**Proteins of uninjured adult Drosophila melanogaster heads (1 to 121 of 5324)**

Whole heads were collected from uninjured adult fruit flies and digested for label-free proteomics. These flies are the time-zero controls in a study of a fly model of traumatic brain injury, in which the head response involves the Toll and Imd innate immune pathways and the NF-κB factor Relish. A fly head holds the brain plus compound eyes, head muscles, cuticle and fat body.

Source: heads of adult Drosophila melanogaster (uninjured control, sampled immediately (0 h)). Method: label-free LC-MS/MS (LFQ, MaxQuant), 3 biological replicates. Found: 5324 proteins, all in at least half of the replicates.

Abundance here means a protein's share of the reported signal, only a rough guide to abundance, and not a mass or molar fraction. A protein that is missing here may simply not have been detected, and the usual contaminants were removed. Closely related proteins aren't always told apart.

{"rank": 1, "symbol": "Mhc", "accession": "P05661", "protein": "Myosin heavy chain, muscle", "share (ppm)": 41000}
{"rank": 2, "symbol": "Cry", "accession": "Q9VKE2", "protein": "Crystallin, isoform A", "share (ppm)": 21000}
{"rank": 3, "symbol": "Atpalpha", "accession": "P13607", "protein": "Sodium/potassium-transporting ATPase subunit alpha", "share (ppm)": 21000}
{"rank": 4, "symbol": "apolpp", "accession": "Q9V496", "protein": "Apolipophorins", "share (ppm)": 19000}
{"rank": 5, "symbol": "Act87E", "accession": "P10981", "protein": "Actin-87E", "share (ppm)": 14000}
{"rank": 6, "symbol": "blw", "accession": "P35381", "protein": "ATP synthase subunit alpha, mitochondrial", "share (ppm)": 13000}
{"rank": 7, "symbol": "ATPsynbeta", "accession": "Q05825", "protein": "ATP synthase subunit beta, mitochondrial", "share (ppm)": 13000}
{"rank": 8, "symbol": "Argk1", "accession": "P48610", "protein": "Arginine kinase 1", "share (ppm)": 11000}
{"rank": 9, "symbol": "Cpr72Ec", "accession": "Q9VV46", "protein": "Cuticular protein 72Ec", "share (ppm)": 9700}
{"rank": 10, "symbol": "chp", "accession": "P12024", "protein": "Chaoptin", "share (ppm)": 9700}
{"rank": 11, "symbol": "ninaC", "accession": "P10676", "protein": "Neither inactivation nor afterpotential protein C", "share (ppm)": 9100}
{"rank": 12, "symbol": "alphaTub84D/alphaTub84B", "accession": "P06605", "protein": "Tubulin alpha-3 chain", "share (ppm)": 9000}
{"rank": 13, "symbol": "Adh", "accession": "P00334", "protein": "Alcohol dehydrogenase", "share (ppm)": 8600}
{"rank": 14, "symbol": "betaTub56D", "accession": "Q24560", "protein": "Tubulin beta-1 chain", "share (ppm)": 8000}
{"rank": 15, "symbol": "SERCA", "accession": "P22700", "protein": "Calcium-transporting ATPase sarcoplasmic/endoplasmic reticulum type", "share (ppm)": 7800}
{"rank": 16, "symbol": "sesB", "accession": "Q26365", "protein": "ADP,ATP carrier protein", "share (ppm)": 7800}
{"rank": 17, "symbol": "Acon", "accession": "Q9VIE8", "protein": "Aconitate hydratase, mitochondrial", "share (ppm)": 7400}
{"rank": 18, "symbol": "porin", "accession": "Q94920", "protein": "Voltage-dependent anion-selective channel", "share (ppm)": 7300}
{"rank": 19, "symbol": "Ald1", "accession": "P07764", "protein": "Fructose-bisphosphate aldolase", "share (ppm)": 7000}
{"rank": 20, "symbol": "Arr2", "accession": "P19107", "protein": "Phosrestin-1", "share (ppm)": 6800}
{"rank": 21, "symbol": "alpha-Spec", "accession": "P13395", "protein": "Spectrin alpha chain", "share (ppm)": 6700}
{"rank": 22, "symbol": "Gapdh2", "accession": "P07487", "protein": "Glyceraldehyde-3-phosphate dehydrogenase 2", "share (ppm)": 6200}
{"rank": 23, "symbol": "Prm", "accession": "P35415", "protein": "Paramyosin, long form", "share (ppm)": 6100}
{"rank": 24, "symbol": "Gdh", "accession": "P54385", "protein": "Glutamate dehydrogenase, mitochondrial", "share (ppm)": 5400}
{"rank": 25, "symbol": "beta-Spec", "accession": "M9PF16", "protein": "Spectrin beta chain", "share (ppm)": 5300}
{"rank": 26, "symbol": "Hsc70-4", "accession": "P11147", "protein": "Heat shock 70 kDa protein cognate 4", "share (ppm)": 5000}
{"rank": 27, "symbol": "bt", "accession": "D1YSG0", "protein": "Bent, isoform F", "share (ppm)": 5000}
{"rank": 28, "symbol": "Pdh", "accession": "Q9VV42", "protein": "Fat body protein 2", "share (ppm)": 4600}
{"rank": 29, "symbol": "trol", "accession": "Q9W4Y3", "protein": "Terribly reduced optic lobes, isoform AT", "share (ppm)": 4600}
{"rank": 30, "symbol": "futsch", "accession": "Q9W596", "protein": "Microtubule-associated protein futsch", "share (ppm)": 4500}
{"rank": 31, "symbol": "Eno", "accession": "P15007", "protein": "Enolase", "share (ppm)": 4500}
{"rank": 32, "symbol": "Cs1", "accession": "Q9W401", "protein": "Probable citrate synthase, mitochondrial", "share (ppm)": 4300}
{"rank": 33, "symbol": "Glyp", "accession": "Q9XTL9", "protein": "Glycogen phosphorylase", "share (ppm)": 4300}
{"rank": 34, "symbol": "Mdh2", "accession": "Q9VEB1", "protein": "Malate dehydrogenase, mitochondrial", "share (ppm)": 4200}
{"rank": 35, "symbol": "Tm1", "accession": "P06754", "protein": "Tropomyosin-1, isoforms 9A/A/B", "share (ppm)": 4200}
{"rank": 36, "symbol": "Fas1", "accession": "A8JR25", "protein": "Fasciclin 1, isoform D", "share (ppm)": 4100}
{"rank": 37, "symbol": "Cpr49Ae", "accession": "Q95RB2", "protein": "Cuticular protein 49Ae", "share (ppm)": 4000}
{"rank": 38, "symbol": "eEF1alpha1", "accession": "P08736", "protein": "Elongation factor 1-alpha 1", "share (ppm)": 3800}
{"rank": 39, "symbol": "UQCR-C2", "accession": "Q9VV75", "protein": "AT02348p", "share (ppm)": 3800}
{"rank": 40, "symbol": "Pyk", "accession": "O62619", "protein": "Pyruvate kinase", "share (ppm)": 3700}
{"rank": 41, "symbol": "FASN1", "accession": "B7Z001", "protein": "Fatty acid synthase 1, isoform C", "share (ppm)": 3600}
{"rank": 42, "symbol": "UQCR-C1", "accession": "Q9VFF0", "protein": "Mitochondrial-processing peptidase subunit beta", "share (ppm)": 3500}
{"rank": 43, "symbol": "Hsp83", "accession": "P02828", "protein": "Heat shock protein 83", "share (ppm)": 3400}
{"rank": 44, "symbol": "Nc73EF", "accession": "A8JNU6", "protein": "Neural conserved at 73EF, isoform I", "share (ppm)": 3300}
{"rank": 45, "symbol": "fabp", "accession": "Q9VGM2", "protein": "Fatty acid binding protein, isoform B", "share (ppm)": 3300}
{"rank": 46, "symbol": "Gs2", "accession": "P20478", "protein": "Glutamine synthetase 2 cytoplasmic", "share (ppm)": 3300}
{"rank": 47, "symbol": "shi", "accession": "P27619", "protein": "Dynamin", "share (ppm)": 3200}
{"rank": 48, "symbol": "14-3-3epsilon", "accession": "P92177", "protein": "14-3-3 protein epsilon", "share (ppm)": 3200}
{"rank": 49, "symbol": "P5CDh1", "accession": "Q9VNX4", "protein": "Delta-1-Pyrroline-5-carboxylate dehydrogenase 1, isoform A", "share (ppm)": 3200}
{"rank": 50, "symbol": "Fer2LCH", "accession": "Q9VA83", "protein": "Ferritin light chain", "share (ppm)": 3000}
{"rank": 51, "symbol": "Gpdh1", "accession": "P13706", "protein": "Glycerol-3-phosphate dehydrogenase [NAD(+)], cytoplasmic", "share (ppm)": 3000}
{"rank": 52, "symbol": "BEST:GH02390", "accession": "Q9VAC1", "protein": "CG7920, isoform A", "share (ppm)": 3000}
{"rank": 53, "symbol": "up", "accession": "P19351", "protein": "Troponin T, skeletal muscle", "share (ppm)": 3000}
{"rank": 54, "symbol": "Tm2", "accession": "P09491", "protein": "Tropomyosin-2", "share (ppm)": 2800}
{"rank": 55, "symbol": "sls", "accession": "Q9I7U4", "protein": "Titin", "share (ppm)": 2800}
{"rank": 56, "symbol": "PCB", "accession": "Q0E9E2", "protein": "Pyruvate carboxylase", "share (ppm)": 2800}
{"rank": 57, "symbol": "CG7433", "accession": "Q9VW68", "protein": "Gamma-aminobutyric acid transaminase, isoform A", "share (ppm)": 2700}
{"rank": 58, "symbol": "Mlc2", "accession": "P18432", "protein": "Myosin regulatory light chain 2", "share (ppm)": 2700}
{"rank": 59, "symbol": "Aldh", "accession": "Q9VLC5", "protein": "GH22814p", "share (ppm)": 2700}
{"rank": 60, "symbol": "retinin", "accession": "Q9VV36", "protein": "Retinin", "share (ppm)": 2700}
{"rank": 61, "symbol": "comt", "accession": "P46461", "protein": "Vesicle-fusing ATPase 1", "share (ppm)": 2600}
{"rank": 62, "symbol": "Mf", "accession": "Q9VFC7", "protein": "Mf5 protein", "share (ppm)": 2600}
{"rank": 63, "symbol": "nrv3", "accession": "M9PDX8", "protein": "Nervana 3, isoform E", "share (ppm)": 2600}
{"rank": 64, "symbol": "Vha55", "accession": "P31409", "protein": "V-type proton ATPase subunit B", "share (ppm)": 2600}
{"rank": 65, "symbol": "Dmel\\CG7430", "accession": "Q9VVL7", "protein": "Dihydrolipoyl dehydrogenase", "share (ppm)": 2600}
{"rank": 66, "symbol": "Actn", "accession": "P18091", "protein": "Alpha-actinin, sarcomeric", "share (ppm)": 2500}
{"rank": 67, "symbol": "Idh3a", "accession": "Q9VWH4", "protein": "Probable isocitrate dehydrogenase [NAD] subunit alpha, mitochondrial", "share (ppm)": 2400}
{"rank": 68, "symbol": "Gbeta76C", "accession": "P29829", "protein": "Guanine nucleotide-binding protein subunit beta-2", "share (ppm)": 2300}
{"rank": 69, "symbol": "Cpr64Aa", "accession": "Q9VZG2", "protein": "Cuticular protein 64Aa", "share (ppm)": 2300}
{"rank": 70, "symbol": "Vha68-2", "accession": "Q27331", "protein": "V-type proton ATPase catalytic subunit A isoform 2", "share (ppm)": 2300}
{"rank": 71, "symbol": "Cyp1", "accession": "P25007", "protein": "Peptidyl-prolyl cis-trans isomerase", "share (ppm)": 2300}
{"rank": 72, "symbol": "Lsp2", "accession": "Q24388", "protein": "Larval serum protein 2", "share (ppm)": 2200}
{"rank": 73, "symbol": "Dmel\\CG9674", "accession": "Q9VVA4", "protein": "CG9674, isoform A", "share (ppm)": 2200}
{"rank": 74, "symbol": "bnb", "accession": "P29746", "protein": "Protein bangles and beads", "share (ppm)": 2200}
{"rank": 75, "symbol": "14-3-3zeta", "accession": "P29310", "protein": "14-3-3 protein zeta", "share (ppm)": 2200}
{"rank": 76, "symbol": "nrv2", "accession": "Q24048", "protein": "Sodium/potassium-transporting ATPase subunit beta-2", "share (ppm)": 2200}
{"rank": 77, "symbol": "ATPsyngamma", "accession": "O01666", "protein": "ATP synthase subunit gamma, mitochondrial", "share (ppm)": 2100}
{"rank": 78, "symbol": "Ank2", "accession": "M9MRX4", "protein": "Ankyrin 2, isoform U", "share (ppm)": 2100}
{"rank": 79, "symbol": "shot", "accession": "A1Z9J3", "protein": "Short stop, isoform H", "share (ppm)": 2000}
{"rank": 80, "symbol": "eEF2", "accession": "P13060", "protein": "Eukaryotic translation elongation factor 2", "share (ppm)": 2000}
{"rank": 81, "symbol": "Mpcp2", "accession": "Q0E8E8", "protein": "Phosphate carrier protein, mitochondrial", "share (ppm)": 2000}
{"rank": 82, "symbol": "brp", "accession": "A0A0B4K7K9", "protein": "Bruchpilot, isoform J", "share (ppm)": 2000}
{"rank": 83, "symbol": "His2B", "accession": "P02283", "protein": "Histone H2B", "share (ppm)": 1900}
{"rank": 84, "symbol": "slgA", "accession": "Q04499", "protein": "Proline dehydrogenase 1, mitochondrial", "share (ppm)": 1900}
{"rank": 85, "symbol": "Pgk", "accession": "Q01604", "protein": "Phosphoglycerate kinase", "share (ppm)": 1900}
{"rank": 86, "symbol": "Idh", "accession": "Q7KUB1", "protein": "Isocitrate dehydrogenase", "share (ppm)": 1900}
{"rank": 87, "symbol": "kcc", "accession": "A0A0B4LGD3", "protein": "Kazachoc, isoform G", "share (ppm)": 1900}
{"rank": 88, "symbol": "Chc", "accession": "P29742", "protein": "Clathrin heavy chain", "share (ppm)": 1900}
{"rank": 89, "symbol": "Act5C", "accession": "P10987", "protein": "Actin-5C", "share (ppm)": 1900}
{"rank": 90, "symbol": "Rop", "accession": "Q07327", "protein": "Protein ROP", "share (ppm)": 1800}
{"rank": 91, "symbol": "anon-WO0118547.344", "accession": "Q9VHN7", "protein": "CG8036, isoform B", "share (ppm)": 1800}
{"rank": 92, "symbol": "Sod1", "accession": "P61851", "protein": "Superoxide dismutase [Cu-Zn]", "share (ppm)": 1800}
{"rank": 93, "symbol": "Mtpalpha", "accession": "Q8IPE8", "protein": "Mitochondrial trifunctional protein alpha subunit, isoform B", "share (ppm)": 1800}
{"rank": 94, "symbol": "Vajk2", "accession": "Q8SZM2", "protein": "RH04334p", "share (ppm)": 1800}
{"rank": 95, "symbol": "SdhA", "accession": "Q94523", "protein": "Succinate dehydrogenase [ubiquinone] flavoprotein subunit, mitochondrial", "share (ppm)": 1700}
{"rank": 96, "symbol": "Pu", "accession": "P48596", "protein": "GTP cyclohydrolase 1", "share (ppm)": 1700}
{"rank": 97, "symbol": "Gdi", "accession": "Q9VLB7", "protein": "Rab GDP dissociation inhibitor", "share (ppm)": 1700}
{"rank": 98, "symbol": "cora", "accession": "Q9V8R9", "protein": "Protein 4.1 homolog", "share (ppm)": 1700}
{"rank": 99, "symbol": "hts", "accession": "A8DYJ2", "protein": "Hu li tai shao, isoform P", "share (ppm)": 1700}
{"rank": 100, "symbol": "Arr1", "accession": "P15372", "protein": "Phosrestin-2", "share (ppm)": 1700}
{"rank": 101, "symbol": "ATPsyndelta", "accession": "Q9W2X6", "protein": "ATP synthase, delta subunit, isoform A", "share (ppm)": 1600}
{"rank": 102, "symbol": "Pglym78", "accession": "A5XD83", "protein": "Phosphoglycerate mutase", "share (ppm)": 1600}
{"rank": 103, "symbol": "rdgA", "accession": "Q09103", "protein": "Eye-specific diacylglycerol kinase", "share (ppm)": 1600}
{"rank": 104, "symbol": "His3", "accession": "P02299", "protein": "Histone H3", "share (ppm)": 1600}
{"rank": 105, "symbol": "Gad1", "accession": "P20228", "protein": "Glutamate decarboxylase", "share (ppm)": 1600}
{"rank": 106, "symbol": "Cpr62Bc", "accession": "Q9W077", "protein": "Cuticular protein 62Bc, isoform A", "share (ppm)": 1600}
{"rank": 107, "symbol": "TER94", "accession": "Q7KN62", "protein": "Transitional endoplasmic reticulum ATPase TER94", "share (ppm)": 1600}
{"rank": 108, "symbol": "skap", "accession": "A0A0B4JCW4", "protein": "Succinate--CoA ligase", "share (ppm)": 1600}
{"rank": 109, "symbol": "Pdi", "accession": "P54399", "protein": "Protein disulfide-isomerase", "share (ppm)": 1600}
{"rank": 110, "symbol": "norpA", "accession": "P13217", "protein": "1-phosphatidylinositol 4,5-bisphosphate phosphodiesterase", "share (ppm)": 1600}
{"rank": 111, "symbol": "Hsc70-5", "accession": "P29845", "protein": "Heat shock 70 kDa protein cognate 5", "share (ppm)": 1600}
{"rank": 112, "symbol": "Syt1", "accession": "P21521", "protein": "Synaptotagmin 1", "share (ppm)": 1600}
{"rank": 113, "symbol": "Hn", "accession": "P17276", "protein": "Protein henna", "share (ppm)": 1500}
{"rank": 114, "symbol": "Dmel\\CG7470", "accession": "Q9VNW6", "protein": "Delta-1-pyrroline-5-carboxylate synthase", "share (ppm)": 1500}
{"rank": 115, "symbol": "ATPsynO", "accession": "Q24439", "protein": "ATP synthase subunit O, mitochondrial", "share (ppm)": 1500}
{"rank": 116, "symbol": "Acaa", "accession": "Q9VL70", "protein": "HL08109p", "share (ppm)": 1500}
{"rank": 117, "symbol": "ATPsynD", "accession": "Q24251", "protein": "ATP synthase subunit d, mitochondrial", "share (ppm)": 1500}
{"rank": 118, "symbol": "ND-75", "accession": "Q94511", "protein": "NADH-ubiquinone oxidoreductase 75 kDa subunit, mitochondrial", "share (ppm)": 1500}
{"rank": 119, "symbol": "Dlat", "accession": "Q9VM14", "protein": "dihydrolipoyllysine-residue acetyltransferase", "share (ppm)": 1500}
{"rank": 120, "symbol": "PMCA", "accession": "Q9V4C7", "protein": "Calcium-transporting ATPase", "share (ppm)": 1500}
{"rank": 121, "symbol": "Tpi", "accession": "P29613", "protein": "Triosephosphate isomerase", "share (ppm)": 1500}

Muscle myosin heavy chain is the most abundant entry. Eye components such as crystallin, chaoptin, ninaC and phosrestin-1 also rank high, as do cuticular proteins and apolipophorins. This reflects the mixed tissues of the head rather than brain alone. Neural proteins such as the sodium/potassium ATPase alpha subunit, futsch and dynamin rank high too, alongside abundant mitochondrial and glycolytic enzymes.